== rpl-30 Large ribosomal subunit protein eL30 in Neurospora crassa [Q7S7F1] ==

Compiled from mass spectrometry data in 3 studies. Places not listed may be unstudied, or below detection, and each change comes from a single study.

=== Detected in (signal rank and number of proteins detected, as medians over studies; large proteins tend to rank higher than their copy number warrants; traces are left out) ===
- cultured cells — rank 290 of 3200 (2 studies, 280 to 300)
- mycelium — rank 460 of 3600 (1 study)
- conidia — rank 600 of 3600 (1 study)